Title: Coronin-7 (Coro7) in Rattus norvegicus [O35828]

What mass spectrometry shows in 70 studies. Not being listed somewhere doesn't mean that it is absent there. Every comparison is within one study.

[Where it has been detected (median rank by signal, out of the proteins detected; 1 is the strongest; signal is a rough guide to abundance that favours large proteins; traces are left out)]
thymus — no. 240 of 3800 (1 study)
NR8383 macrophages — no. 210 of 1300 (1 study)
NR8383 cells — no. 410 of 3700 (2 studies, 230 to 590)
nucleus accumbens — no. 630 of 5900 (2 studies, 120 to 1100)
PC12 cells — no. 760 of 3600 (3 studies, 420 to 2100)
primitive heart tube — no. 1100 of 7100 (1 study)
lateral septum — no. 810 of 3800 (1 study)
INS-1E cells — no. 1300 of 10000 (1 study)
heart primordium — no. 1200 of 7200 (1 study)
spleen — no. 730 of 2600 (1 study)
lung — no. 1300 of 5100 (3 studies, 1200 to 1300)
oligodendrocyte precursor cells — no. 1100 of 3400 (1 study)
kidney — no. 1400 of 5100 (5 studies, 1300 to 1600)
cultured neuronal cells — no. 1600 of 6300 (1 study)
INS-1 832/13 cells — no. 1200 of 3200 (1 study)
trigeminal ganglion — no. 1400 of 4800 (1 study)
cerebellar white matter — no. 1500 of 4900 (1 study)
prostate — no. 1400 of 3900 (1 study)
submandibular gland — no. 1500 of 4700 (1 study)
cerebellum molecular layer — no. 1600 of 5100 (1 study)
cardiomyocytes — no. 1500 of 4200 (2 studies, 1300 to 1700)
spinal cord — no. 1800 of 5500 (4 studies, 1300 to 3500)
medial prefrontal cortex — no. 1600 of 4500 (1 study)
neurointermediate lobe of pituitary — no. 2100 of 7400 (2 studies, 1700 to 2500)
hippocampus — no. 1700 of 4600 (8 studies, middle half 1200 to 1900)
frontal cortex — no. 1900 of 5800 (2 studies, 1800 to 2100)
testis — no. 1400 of 2900 (3 studies, 1300 to 1400)
urine — no. 1200 of 1900 (1 study)
skeletal muscle — no. 1600 of 3400 (1 study)
brain — no. 1500 of 3200 (7 studies, 1000 to 2200)
INS-1 cells — no. 1900 of 5000 (1 study)
visual cortex — no. 1200 of 1900 (1 study)
heart ventricle — no. 1300 of 2100 (1 study)
spermatids — no. 1900 of 4200 (1 study)
cortical neurons — no. 2100 of 4700 (1 study)
ovary — no. 1500 of 2400 (1 study)
cardiac fibroblasts — no. 1600 of 2800 (1 study)
heart — no. 2500 of 6400 (3 studies, 2300 to 3500)
liver — no. 1800 of 3500 (10 studies, middle half 1700 to 2000)
cerebral cortex — no. 2000 of 3900 (1 study)
medial amygdala — no. 2200 of 4500 (1 study)
Sertoli cells — no. 2200 of 4400 (1 study)
right atrium — no. 2500 of 5700 (1 study)
left atrium — no. 2600 of 5600 (1 study)
neocortex — no. 2000 of 3300 (1 study)
spermatocytes — no. 2300 of 4300 (1 study)
astrocytes — no. 2200 of 3700 (1 study)
right ventricle — no. 2700 of 5300 (1 study)
glomerulus — no. 2900 of 6200 (1 study)
kidney tubules — no. 2900 of 5900 (1 study)
left ventricle — no. 2900 of 5400 (1 study)
bone marrow mesenchymal stromal cells — no. 3600 of 7300 (1 study)

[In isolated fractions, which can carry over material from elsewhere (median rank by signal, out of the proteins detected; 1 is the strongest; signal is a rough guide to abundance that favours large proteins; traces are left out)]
INS-1E cells, cytoplasm — no. 660 of 6800 (1 study)
PC12 cells, culture medium — no. 470 of 1900 (1 study)

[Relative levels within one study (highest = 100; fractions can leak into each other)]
spleen 100, lung 47, kidney 40, brain 39, down to heart 17
fractions of INS-1E cells: cytoplasm 100, whole 34, nucleus 6, membranes 2

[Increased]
doxorubicin vs saline — hearts of young Sprague-Dawley rats, males and females pooled — 1.8× (n=6)
3 days of differentiation vs undifferentiated myoblasts — membrane-enriched fraction of rat L6 myoblast cell line differentiated into myotubes — 1.3× (n=3)
7-day myotubes vs undifferentiated myoblasts — membrane-enriched fraction of rat L6 myoblast cell line differentiated into myotubes — 1.8× (n=3)

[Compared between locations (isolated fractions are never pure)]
cytoplasm vs total lysate — Rattus norvegicus INS-1E cells — 2.3× higher (n=3)
membrane fraction vs total lysate — Rattus norvegicus INS-1E cells — 17× lower (n=3)
nucleus vs total lysate — Rattus norvegicus INS-1E cells — 6.4× lower (n=3)
testis vs liver, both fresh frozen — Rattus norvegicus — 1.8× higher (n=4)

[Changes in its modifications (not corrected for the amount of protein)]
S459 phosphorylation (O35828): berberine vs untreated — differentiated rat L6 myotubes — 2.5× higher (n=4)
S459 phosphorylation (O35828): DNP vs untreated — differentiated rat L6 myotubes — 6× higher (n=4)
S459 phosphorylation (O35828): aripiprazole vs untreated — differentiated rat L6 myotubes — 12× higher (n=4)
S459 phosphorylation (O35828): AICAR and A-769662 vs untreated — differentiated rat L6 myotubes — 5.2× higher (n=3)
S459 phosphorylation (O35828): hyperosmotic stress vs untreated — differentiated rat L6 myotubes — 2.2× higher (n=3)
S462 phosphorylation (O35828): berberine vs untreated — differentiated rat L6 myotubes — 2.6× higher (n=4)
S462 phosphorylation (O35828): DNP vs untreated — differentiated rat L6 myotubes — 7.8× higher (n=4)
S462 phosphorylation (O35828): aripiprazole vs untreated — differentiated rat L6 myotubes — 14× higher (n=4)
S462 phosphorylation (O35828): AICAR and A-769662 vs untreated — differentiated rat L6 myotubes — 5.2× higher (n=3)
S462 phosphorylation (O35828): hyperosmotic stress vs untreated — differentiated rat L6 myotubes — 2.1× higher (n=3)